== Liver metabolites in mice after 4 weeks of a choline-deficient high-fat diet versus chow ==

This comparison covers male C57BL/6J mice fed for four weeks on a choline-deficient, L-amino acid-defined high-fat diet with low methionine, a model of steatohepatitis with early fibrosis. Controls were age-matched mice on standard chow. Liver polar metabolites were measured by GC-MS after methoximation and trimethylsilylation.

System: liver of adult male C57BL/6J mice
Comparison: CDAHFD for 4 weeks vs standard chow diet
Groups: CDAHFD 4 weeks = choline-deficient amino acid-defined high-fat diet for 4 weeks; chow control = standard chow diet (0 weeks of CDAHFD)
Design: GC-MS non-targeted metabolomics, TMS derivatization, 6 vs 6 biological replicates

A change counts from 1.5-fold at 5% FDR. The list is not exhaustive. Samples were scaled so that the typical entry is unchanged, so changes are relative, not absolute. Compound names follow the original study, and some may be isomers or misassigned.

Of 106 compounds tested, 6 were higher and 11 lower in “CDAHFD 4 weeks” than in “chow control”.

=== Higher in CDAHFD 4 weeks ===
{"molecule": "N-Acetylaspartic acid", "fold": "10x", "replicates agreeing": "6/6", "q": "4e-05"}
{"molecule": "Fructose 6-phosphate", "fold": "9.2x", "replicates agreeing": "6/6", "q": 0.007}
{"molecule": "Aspartic acid", "fold": "2.4x", "replicates agreeing": "6/6", "q": 0.02}
{"molecule": "Phosphoethanolamine", "fold": "2.3x", "replicates agreeing": "6/6", "q": 0.02}
{"molecule": "Glutamic acid", "fold": "2.3x", "replicates agreeing": "6/6", "q": 0.02}
{"molecule": "Creatinine", "fold": "2.2x", "replicates agreeing": "6/6", "q": 0.02}

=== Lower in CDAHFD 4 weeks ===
{"molecule": "Inosine", "fold": "6.7x", "replicates agreeing": "6/6", "q": 0.02}
{"molecule": "Sarcosine", "fold": "6.1x", "replicates agreeing": "6/6", "q": 0.03}
{"molecule": "Hypoxanthine", "fold": "3.8x", "replicates agreeing": "6/6", "q": 0.05}
{"molecule": "Xanthosine", "fold": "3.3x", "replicates agreeing": "6/6", "q": 0.007}
{"molecule": "Xylitol", "fold": "3.2x", "replicates agreeing": "6/6", "q": 0.007}
{"molecule": "beta-Alanine", "fold": "2.7x", "replicates agreeing": "6/6", "q": 0.04}
{"molecule": "Ribose", "fold": "2.6x", "replicates agreeing": "6/6", "q": 0.03}
{"molecule": "Adenosine", "fold": "2.6x", "replicates agreeing": "6/6", "q": 0.02}
{"molecule": "Nicotinamide", "fold": "2.5x", "replicates agreeing": "6/6", "q": 0.007}
{"molecule": "Guanosine", "fold": "2.4x", "replicates agreeing": "6/6", "q": 0.05}
{"molecule": "Palmitic acid", "fold": "2.2x", "replicates agreeing": "6/6", "q": 0.02}

N-acetylaspartic acid rises about tenfold and fructose 6-phosphate about ninefold. Purine catabolites and nucleosides such as inosine, hypoxanthine, xanthosine, adenosine and guanosine decrease, and sarcosine stays low. Because the control chow and the purified test diet differ in more than choline and fat, diet composition contributes to the differences.